# CTHT_0057770 – calcium/calmodulin-dependent protein kinase in Chaetomium thermophilum [G0SCM6]

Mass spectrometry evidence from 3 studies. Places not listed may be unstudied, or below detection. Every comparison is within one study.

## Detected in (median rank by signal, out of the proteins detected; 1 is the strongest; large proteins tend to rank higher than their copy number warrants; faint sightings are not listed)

mycelium [rank 320 of 3700 (1 study)]
cultured cells [rank 560 of 5000 (1 study)]

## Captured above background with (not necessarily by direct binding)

ribosome-pellet fraction of anti-FLAG pull-downs from Chaetomium thermophilum membranes; SND3-TwinStrep/CCDC47-FLAG pull-down vs wild-type control pull-down, both in the ribosome-pellet fraction: quantified only in SND3/CCDC47 pellet (n=4)